**YPR1 – Aldehyde reductase YPR1 in Saccharomyces cerevisiae [Q12458]**

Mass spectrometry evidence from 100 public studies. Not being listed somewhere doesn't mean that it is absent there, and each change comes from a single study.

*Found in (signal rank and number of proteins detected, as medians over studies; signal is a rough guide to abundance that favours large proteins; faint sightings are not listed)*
cultured cells: rank 450 of 2800 (94 studies, middle half 370 to 560)
colonies: rank 450 of 2500 (1 study)
meiotic cells: rank 680 of 2600 (1 study)

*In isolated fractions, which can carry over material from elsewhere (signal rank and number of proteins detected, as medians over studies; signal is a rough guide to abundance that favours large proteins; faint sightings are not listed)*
cultured cells, cytosol: rank 290 of 2600 (1 study)
cultured cells, soluble fraction: rank 300 of 2700 (3 studies, 200 to 520)
cultured cells, monosome fraction F1: rank 290 of 1000 (1 study)
cultured cells, 24,000 g pellet: rank 810 of 3400 (1 study)
cultured cells, 12,000 g pellet: rank 880 of 3600 (1 study)
cultured cells, 3,000 g pellet: rank 1100 of 3900 (1 study)
cultured cells, 6,000 g pellet: rank 1100 of 4000 (1 study)
cultured cells, 1,000 g pellet: rank 1100 of 3900 (1 study)

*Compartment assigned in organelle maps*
cytosol: yeast cells

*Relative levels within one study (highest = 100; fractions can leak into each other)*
fractions of cultured cells: whole 100, crude membranes 11, ER membranes, Rtn1 immunoisolation 6, carbonate-washed membranes 3
fractions of cultured cells: 30 kDa filter retentate 100, 50 kDa filter retentate 29, 100 kDa filter retentate 19
fractions of cultured cells: cytosol 100, 3,000 g pellet 23, 12,000 g pellet 20, 24,000 g pellet 20, down to 78,000 g pellet 6

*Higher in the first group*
Saccharomyces cerevisiae yeast cells in beer fermentation; 24 h vs start of fermentation: 2.2× (n=2)
wild-type Saccharomyces cerevisiae cells grown in SCD medium; tunicamycin (4 h) vs untreated: 1.6× (n=4)
Saccharomyces cerevisiae chemostat cultures at dilution rate 0.2 per hour; nitrogen limitation (C/N 50) vs carbon limitation: 2.1× (n=2)
Saccharomyces cerevisiae chemostat cultures at dilution rate 0.2 per hour; nitrogen limitation (C/N 115) vs carbon limitation: 2.5× (n=2)
Saccharomyces cerevisiae cells; 42 °C for 60 min vs 25 °C, Hsf1-depleted Msn2/4-deleted cells: 1.8× (n=3)
Saccharomyces cerevisiae cells; 37 °C for 60 min vs 25 °C, Hsf1-depleted Msn2/4-deleted cells: 3× (n=3)
Saccharomyces cerevisiae cells; Hsf1 depletion with Msn2/Msn4 deletion vs wild type, at 37 °C for 60 min: 3.1× (n=3)
Saccharomyces cerevisiae cells; Hsf1 depletion with Msn2/Msn4 deletion vs wild type, at 42 °C for 60 min: 1.6× (n=3)
Saccharomyces cerevisiae anchor-away strain cells; Hsf1 depletion with Msn2/Msn4 deletion vs control strain, at 42 °C for 30 min: 1.7× (n=3)
clarified lysate of Saccharomyces cerevisiae BY4742 cells from log-phase culture; desiccated and rehydrated soluble fraction vs total lysate: 1.9× (n=3)
whole-cell homogenate of Saccharomyces cerevisiae (strain SSY122) cells grown in SCD medium; 8 mM DTT (2 h) vs untreated: 2.1× (n=3)
whole-cell homogenate of Saccharomyces cerevisiae (strain SSY122) cells grown in SCD medium; 2 ug/ml tunicamycin (3 h) vs untreated: 1.6× (n=3)
haploid Saccharomyces cerevisiae cells grown in SCD medium; prior heat shock vs no heat shock, 1 h glucose starvation: 1.8× (n=4)

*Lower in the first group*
sucrose gradient fractions of formaldehyde-crosslinked cytoplasmic extracts from Saccharomyces cerevisiae BY4741 cells; 0.45 mM H2O2 (15 min) vs untreated, monosome fraction: 1.6× (n=4)
whole cells of Saccharomyces cerevisiae strain BY4741; oleate vs glucose as carbon source: 2× (n=4)

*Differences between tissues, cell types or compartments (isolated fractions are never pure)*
Saccharomyces cerevisiae cells expressing Elo3 bait grown in SCD complete medium; Elo3-isolated ER membranes vs whole cell lysate: 12× lower (n=3)
Saccharomyces cerevisiae cells expressing Rtn1 bait grown in SCD complete medium; Rtn1-isolated ER membranes vs whole cell lysate: 7.6× lower (n=3)